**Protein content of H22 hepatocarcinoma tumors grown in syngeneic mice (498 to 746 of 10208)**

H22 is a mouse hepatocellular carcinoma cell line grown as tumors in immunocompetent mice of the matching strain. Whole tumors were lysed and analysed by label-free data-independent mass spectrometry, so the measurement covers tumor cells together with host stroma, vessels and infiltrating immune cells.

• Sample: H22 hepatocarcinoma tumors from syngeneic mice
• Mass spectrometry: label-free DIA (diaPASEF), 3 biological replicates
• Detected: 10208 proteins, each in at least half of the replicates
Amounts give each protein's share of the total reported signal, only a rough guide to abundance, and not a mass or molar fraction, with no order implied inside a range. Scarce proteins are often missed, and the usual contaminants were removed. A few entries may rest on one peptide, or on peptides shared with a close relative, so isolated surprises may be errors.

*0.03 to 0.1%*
• Acadm (Medium-chain specific acyl-CoA dehydrogenase, mitochondrial) [P45952]
• Acot7 (Cytosolic acyl coenzyme A thioester hydrolase) [Q91V12]
• Arhgdib (Rho GDP-dissociation inhibitor 2) [Q61599]
• Arpc5 (Actin-related protein 2/3 complex subunit 5) [Q9CPW4]
• Atic (Bifunctional purine biosynthesis protein ATIC) [Q9CWJ9]
• Atp1b1 (Sodium/potassium-transporting ATPase subunit beta-1) [P14094]
• Atp6v0d1 (V-type proton ATPase subunit d 1) [P51863]
• Bcap31 (B-cell receptor-associated protein 31) [Q61335]
• Capza1 (F-actin-capping protein subunit alpha-1) [P47753]
• Capzb (F-actin-capping protein subunit beta) [P47757]
• Cndp2 (Cytosolic non-specific dipeptidase) [Q9D1A2]
• Copa (Coatomer subunit alpha) [Q8CIE6]
• Copb1 (Coatomer subunit beta) [Q9JIF7]
• Cox6b1 (Cytochrome c oxidase subunit 6B1) [P56391]
• Cp (Ceruloplasmin) [Q61147]
• Ctss (Cathepsin S) [O70370]
• Cyb5r3 (NADH-cytochrome b5 reductase 3) [Q9DCN2]
• Ddx39a (ATP-dependent RNA helicase DDX39A) [Q8VDW0]
• Ddx3x (ATP-dependent RNA helicase DDX3X) [Q62167]
• Dhx9 (ATP-dependent RNA helicase A) [O70133]
• Dpysl2 (Dihydropyrimidinase-related protein 2) [O08553]
• Dstn (Destrin) [Q9R0P5]
• Dync1h1 (Cytoplasmic dynein 1 heavy chain 1) [Q9JHU4]
• Echs1 (Enoyl-CoA hydratase, mitochondrial) [Q8BH95]
• Eif2s3y (Eukaryotic translation initiation factor 2 subunit 3, Y-linked) [Q9Z0N2]
• Eif3b (Eukaryotic translation initiation factor 3 subunit B) [Q8JZQ9]
• Eloc (Elongin-C) [P83940]
• Erp44 (Endoplasmic reticulum resident protein 44) [Q9D1Q6]
• F13a1 (Coagulation factor XIII A chain) [Q8BH61]
• Fbln2 (Fibulin-2) [P37889]
• Fdps (Farnesyl pyrophosphate synthase) [Q920E5]
• Fkbp2 (Peptidyl-prolyl cis-trans isomerase FKBP2) [P45878]
• G3bp1 (Ras GTPase-activating protein-binding protein 1) [P97855]
• Gatm (Glycine amidinotransferase, mitochondrial) [Q9D964]
• Get3 (ATPase GET3) [O54984]
• Glo1 (Lactoylglutathione lyase) [Q9CPU0]
• Gpx3 (Glutathione peroxidase 3) [P46412]
• H1-5 (Histone H1.5) [P43276]
• H2ac21 (Histone H2A type 2-B) [Q64522]
• Hadhb (Trifunctional enzyme subunit beta, mitochondrial) [Q99JY0]
• Hnrnpa0 (Heterogeneous nuclear ribonucleoprotein A0) [Q9CX86]
• Hnrnpf (Heterogeneous nuclear ribonucleoprotein F) [Q9Z2X1]
• Hsd17b12 (Very-long-chain 3-oxoacyl-CoA reductase) [O70503]
• Idh1 (Isocitrate dehydrogenase [NADP] cytoplasmic) [O88844]
• Igkc (Immunoglobulin kappa constant) [P01837]
• Igkv12-41 (Immunoglobulin kappa chain variable 12-41) [P01635]
• Isyna1 (Inositol-3-phosphate synthase 1) [Q9JHU9]
• Kars1 (Lysine--tRNA ligase) [Q99MN1]
• Krt18 (Keratin, type I cytoskeletal 18) [P05784]
• Lbr (Delta(14)-sterol reductase LBR) [Q3U9G9]
• Lman1 (Protein ERGIC-53) [Q9D0F3]
• Lmnb2 (Lamin-B2) [P21619]
• Lonp1 (Lon protease homolog, mitochondrial) [Q8CGK3]
• Lsm3 (U6 snRNA-associated Sm-like protein LSm3) [P62311]
• Lum (Lumican) [P51885]
• Mcm7 (DNA replication licensing factor MCM7) [Q61881]
• Napa (Alpha-soluble NSF attachment protein) [Q9DB05]
• Ndufs1 (NADH-ubiquinone oxidoreductase 75 kDa subunit, mitochondrial) [Q91VD9]
• Niban2 (Protein Niban 2) [Q8R1F1]
• Nsfl1c (NSFL1 cofactor p47) [Q9CZ44]
• Oxct1 (Succinyl-CoA:3-ketoacid coenzyme A transferase 1, mitochondrial) [Q9D0K2]
• Pcolce (Procollagen C-endopeptidase enhancer 1) [Q61398]
• Ppp2r1a (Serine/threonine-protein phosphatase 2A 65 kDa regulatory subunit A alpha isoform) [Q76MZ3]
• Psmb3 (Proteasome subunit beta type-3) [Q9R1P1]
• Psmb5 (Proteasome subunit beta type-5) [O55234]
• Psmc4 (26S proteasome regulatory subunit 6B) [P54775]
• Psmd11 (26S proteasome non-ATPase regulatory subunit 11) [Q8BG32]
• Psmd6 (26S proteasome non-ATPase regulatory subunit 6) [Q99JI4]
• Psmd7 (26S proteasome non-ATPase regulatory subunit 7) [P26516]
• Rad23b (UV excision repair protein RAD23 homolog B) [P54728]
• Rars1 (Arginine--tRNA ligase, cytoplasmic) [Q9D0I9]
• Rbm8a (RNA-binding protein 8A) [Q9CWZ3]
• Rpl32 (Large ribosomal subunit protein eL32) [P62911]
• Rpl35 (Large ribosomal subunit protein uL29) [Q6ZWV7]
• Rps11 (Small ribosomal subunit protein uS17) [P62281]
• Rrbp1 (Ribosome-binding protein 1) [Q99PL5]
• Samhd1 (Deoxynucleoside triphosphate triphosphohydrolase SAMHD1) [Q60710]
• Sar1b (Small COPII coat GTPase SAR1B) [Q9CQC9]
• Sec61a1 (Protein transport protein Sec61 subunit alpha isoform 1) [P61620]
• Sf3b1 (Splicing factor 3B subunit 1) [Q99NB9]
• Slc25a13 (Electrogenic aspartate/glutamate antiporter SLC25A13, mitochondrial) [Q9QXX4]
• Snrnp70 (U1 small nuclear ribonucleoprotein 70 kDa) [Q62376]
• Snrpe (Small nuclear ribonucleoprotein E) [P62305]
• Srm (Spermidine synthase) [Q64674]
• Srsf6 (Serine/arginine-rich splicing factor 6) [Q3TWW8]
• Ssr1 (Translocon-associated protein subunit alpha) [Q9CY50]
• Stmn1 (Stathmin) [P54227]
• Stt3a (Dolichyl-diphosphooligosaccharide--protein glycosyltransferase subunit STT3A) [P46978]
• Tln1 (Talin-1) [P26039]
• Tmed9 (Transmembrane emp24 domain-containing protein 9) [Q99KF1]
• Tpp2 (Tripeptidyl-peptidase 2) [Q64514]
• Trim28 (Transcription intermediary factor 1-beta) [Q62318]
• Uggt1 (UDP-glucose:glycoprotein glucosyltransferase 1) [Q6P5E4]

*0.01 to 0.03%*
• Aars1 (Alanine--tRNA ligase, cytoplasmic) [Q8BGQ7]
• Abcf1 (ATP-binding cassette sub-family F member 1) [Q6P542]
• Acat1 (Acetyl-CoA acetyltransferase, mitochondrial) [Q8QZT1]
• Actg2 (Actin, gamma-enteric smooth muscle) [P63268]
• Actr5 (Actin-related protein 5) [Q80US4]
• Adss2 (Adenylosuccinate synthetase isozyme 2) [P46664]
• Afg3l2 (Mitochondrial inner membrane m-AAA protease component AFG3L2) [Q8JZQ2]
• Ahsa1 (Activator of 90 kDa heat shock protein ATPase homolog 1) [Q8BK64]
• Ahsg (Alpha-2-HS-glycoprotein) [P29699]
• Anpep (Aminopeptidase N) [P97449]
• Anxa7 (Annexin A7) [Q07076]
• Apex1 (DNA repair nuclease/redox regulator APEX1) [P28352]
• Api5 (Apoptosis inhibitor 5) [O35841]
• Apoh (Beta-2-glycoprotein 1) [Q01339]
• Arcn1 (Coatomer subunit delta) [Q5XJY5]
• Arpc3 (Actin-related protein 2/3 complex subunit 3) [Q9JM76]
• Atp2a2 (Sarcoplasmic/endoplasmic reticulum calcium ATPase 2) [O55143]
• Atp5f1e (ATP synthase F(1) complex subunit epsilon, mitochondrial) [P56382]
• Atp6v1a (V-type proton ATPase catalytic subunit A) [P50516]
• Atp6v1b2 (V-type proton ATPase subunit B, brain isoform) [P62814]
• Atp6v1g1 (V-type proton ATPase subunit G 1) [Q9CR51]
• C4b (Complement C4-B) [P01029]
• Cacybp (Calcyclin-binding protein) [Q9CXW3]
• Casp3 (Caspase-3) [P70677]
• Cdk1 (Cyclin-dependent kinase 1) [P11440]
• Cfh (Complement factor H) [P06909]
• Chchd3 (MICOS complex subunit Mic19) [Q9CRB9]
• Chmp4b (Charged multivesicular body protein 4b) [Q9D8B3]
• Ckap4 (Cytoskeleton-associated protein 4) [Q8BMK4]
• Cnbp (CCHC-type zinc finger nucleic acid binding protein) [P53996]
• Col14a1 (Collagen alpha-1(XIV) chain) [Q80X19]
• Col1a1 (Collagen alpha-1(I) chain) [P11087]
• Col6a1 (Collagen alpha-1(VI) chain) [Q04857]
• Cpne3 (Copine-3) [Q8BT60]
• Csnk2a1 (Casein kinase II subunit alpha) [Q60737]
• Csnk2b (Casein kinase II subunit beta) [P67871]
• Cstb (Cystatin-B) [Q62426]
• Cyb5b (Cytochrome b5 type B) [Q9CQX2]
• Ddb1 (DNA damage-binding protein 1) [Q3U1J4]
• Ddt (D-dopachrome decarboxylase) [O35215]
• Dhx15 (ATP-dependent RNA helicase DHX15) [O35286]
• Dnpep (Aspartyl aminopeptidase) [Q9Z2W0]
• Efhd2 (EF-hand domain-containing protein D2) [Q9D8Y0]
• Ehd1 (EH domain-containing protein 1) [Q9WVK4]
• Ehd3 (EH domain-containing protein 3) [Q9QXY6]
• Eif1 (Eukaryotic translation initiation factor 1) [P48024]
• Eif2s1 (Eukaryotic translation initiation factor 2 subunit 1) [Q6ZWX6]
• Eif2s2 (Eukaryotic translation initiation factor 2 subunit 2) [Q99L45]
• Eif3a (Eukaryotic translation initiation factor 3 subunit A) [P23116]
• Eif3e (Eukaryotic translation initiation factor 3 subunit E) [P60229]
• Eif3f (Eukaryotic translation initiation factor 3 subunit F) [Q9DCH4]
• Eif3h (Eukaryotic translation initiation factor 3 subunit H) [Q91WK2]
• Eprs1 (Bifunctional glutamate/proline--tRNA ligase) [Q8CGC7]
• Erh (Enhancer of rudimentary homolog) [P84089]
• Esyt1 (Extended synaptotagmin-1) [Q3U7R1]
• Etfa (Electron transfer flavoprotein subunit alpha, mitochondrial) [Q99LC5]
• Etfdh (Electron transfer flavoprotein-ubiquinone oxidoreductase, mitochondrial) [Q921G7]
• Fcgr2 (Low affinity immunoglobulin gamma Fc region receptor II) [P08101]
• Gmps (GMP synthase [glutamine-hydrolyzing]) [Q3THK7]
• Gnas (Guanine nucleotide-binding protein G(s) subunit alpha isoforms short) [P63094]
• Gnpda1 (Glucosamine-6-phosphate deaminase 1) [O88958]
• Gstp1 (Glutathione S-transferase P 1) [P19157]
• Hadh (Hydroxyacyl-coenzyme A dehydrogenase, mitochondrial) [Q61425]
• Hars1 (Histidine--tRNA ligase, cytoplasmic) [Q61035]
• Hdgfl2 (Hepatoma-derived growth factor-related protein 2) [Q3UMU9]
• Hdlbp (Vigilin) [Q8VDJ3]
• Hibadh (3-hydroxyisobutyrate dehydrogenase, mitochondrial) [Q99L13]
• Hk2 (Hexokinase-2) [O08528]
• Idh2 (Isocitrate dehydrogenase [NADP], mitochondrial) [P54071]
• Ier3ip1 (Immediate early response 3-interacting protein 1) [Q9CR20]
• Ilf2 (Interleukin enhancer-binding factor 2) [Q9CXY6]
• Impdh2 (Inosine-5'-monophosphate dehydrogenase 2) [P24547]
• Ipo4 (Importin-4) [Q8VI75]
• Ipo7 (Importin-7) [Q9EPL8]
• Kif21a (Kinesin-like protein KIF21A) [Q9QXL2]
• Kpna2 (Importin subunit alpha-1) [P52293]
• Lamb1 (Laminin subunit beta-1) [P02469]
• Lap3 (Cytosol aminopeptidase) [Q9CPY7]
• Lars1 (Leucine--tRNA ligase, cytoplasmic) [Q8BMJ2]
• Lrpprc (Leucine-rich PPR motif-containing protein, mitochondrial) [Q6PB66]
• Ltf (Lactotransferrin) [P08071]
• Ly6e (Lymphocyte antigen 6E) [Q64253]
• Man2a1 (Alpha-mannosidase 2) [P27046]
• Mcm2 (DNA replication licensing factor MCM2) [P97310]
• Mcm3 (DNA replication licensing factor MCM3) [P25206]
• Mcm4 (DNA replication licensing factor MCM4) [P49717]
• Mcm6 (DNA replication licensing factor MCM6) [P97311]
• Mmaa (Methylmalonic aciduria type A homolog, mitochondrial) [Q8C7H1]
• Mogs (Mannosyl-oligosaccharide glucosidase) [Q80UM7]
• Mthfd1l (Monofunctional C1-tetrahydrofolate synthase, mitochondrial) [Q3V3R1]
• Mtpn (Myotrophin) [P62774]
• Myadm (Myeloid-associated differentiation marker) [O35682]
• Myh7 (Myosin-7) [Q91Z83]
• Ndufs2 (NADH dehydrogenase [ubiquinone] iron-sulfur protein 2, mitochondrial) [Q91WD5]
• Ndufv2 (NADH dehydrogenase [ubiquinone] flavoprotein 2, mitochondrial) [Q9D6J6]
• Nolc1 (Nucleolar and coiled-body phosphoprotein 1) [E9Q5C9]
• Nop56 (Nucleolar protein 56) [Q9D6Z1]
• Nsun2 (RNA cytosine C(5)-methyltransferase NSUN2) [Q1HFZ0]
• Nup85 (Nuclear pore complex protein Nup85) [Q8R480]
• Pafah1b2 (Platelet-activating factor acetylhydrolase IB subunit alpha2) [Q61206]
• Park7 (Parkinson disease protein 7 homolog) [Q99LX0]
• Pdcd5 (Programmed cell death protein 5) [P56812]
• Pdcd6 (Programmed cell death protein 6) [P12815]
• Pdcd6ip (Programmed cell death 6-interacting protein) [Q9WU78]
• Pdhb (Pyruvate dehydrogenase E1 component subunit beta, mitochondrial) [Q9D051]
• Pfkl (ATP-dependent 6-phosphofructokinase, liver type) [P12382]
• Prdx4 (Peroxiredoxin-4) [O08807]
• Prpf8 (Pre-mRNA-processing-splicing factor 8) [Q99PV0]
• Psat1 (Phosphoserine aminotransferase) [Q99K85]
• Psmc1 (26S proteasome regulatory subunit 4) [P62192]
• Psmc6 (26S proteasome regulatory subunit 10B) [P62334]
• Psmd1 (26S proteasome non-ATPase regulatory subunit 1) [Q3TXS7]
• Psmd13 (26S proteasome non-ATPase regulatory subunit 13) [Q9WVJ2]
• Psmd3 (26S proteasome non-ATPase regulatory subunit 3) [P14685]
• Psme2 (Proteasome activator complex subunit 2) [P97372]
• Psme3 (Proteasome activator complex subunit 3) [P61290]
• Qars1 (Glutamine--tRNA ligase) [Q8BML9]
• Rab11fip1 (Rab11 family-interacting protein 1) [Q9D620]
• Rab6a (Ras-related protein Rab-6A) [P35279]
• Rhoa (Transforming protein RhoA) [Q9QUI0]
• Rpl35a (Large ribosomal subunit protein eL33) [O55142]
• Rplp1 (Large ribosomal subunit protein P1) [P47955]
• Rtn3 (Reticulon-3) [Q9ES97]
• Sec11a (Signal peptidase complex catalytic subunit SEC11A) [Q9R0P6]
• Selenoi (Ethanolaminephosphotransferase 1) [Q80TA1]
• Septin1 (Septin-1) [P42209]
• Serpina3m (Serine protease inhibitor A3M) [Q03734]
• Serpinf2 (Alpha-2-antiplasmin) [Q61247]
• Sfpq (Splicing factor, proline- and glutamine-rich) [Q8VIJ6]
• Skp1 (S-phase kinase-associated protein 1) [Q9WTX5]
• Slc7a5 (Large neutral amino acids transporter small subunit 1) [Q9Z127]
• Snrpd1 (Small nuclear ribonucleoprotein Sm D1) [P62315]
• Spcs2 (Signal peptidase complex subunit 2) [Q9CYN2]
• Sptbn1 (Spectrin beta chain, non-erythrocytic 1) [Q62261]
• Srsf2 (Serine/arginine-rich splicing factor 2) [Q62093]
• Ssb (Lupus La protein homolog) [P32067]
• Stat1 (Signal transducer and activator of transcription 1) [P42225]
• Suclg1 (Succinate--CoA ligase [ADP/GDP-forming] subunit alpha, mitochondrial) [Q9WUM5]
• Sugt1 (Protein SGT1 homolog) [Q9CX34]
• Tapbp (Tapasin) [Q9R233]
• Tecr (Very-long-chain enoyl-CoA reductase) [Q9CY27]
• Tent4b (Terminal nucleotidyltransferase 4B) [Q68ED3]
• Thrb (Thyroid hormone receptor beta) [P37242]
• Timm8a1 (Mitochondrial import inner membrane translocase subunit Tim8 A) [Q9WVA2]
• Tm9sf2 (Transmembrane 9 superfamily member 2) [P58021]
• Tmem109 (Voltage-gated monoatomic cation channel TMEM109) [Q3UBX0]
• Tmod3 (Tropomodulin-3) [Q9JHJ0]
• Tmpo (Lamina-associated polypeptide 2, isoforms beta/delta/epsilon/gamma) [Q61029]
• Trrap (Transformation/transcription domain-associated protein) [Q80YV3]
• Txndc5 (Thioredoxin domain-containing protein 5) [Q91W90]
• U2af2 (Splicing factor U2AF 65 kDa subunit) [P26369]
• Ube2m (NEDD8-conjugating enzyme Ubc12) [P61082]
• Uqcrb (Cytochrome b-c1 complex subunit 7) [Q9D855]
• Vapa (Vesicle-associated membrane protein-associated protein A) [Q9WV55]
• Vma21 (Vacuolar ATPase assembly integral membrane protein Vma21) [Q78T54]
• Vtn (Vitronectin) [P29788]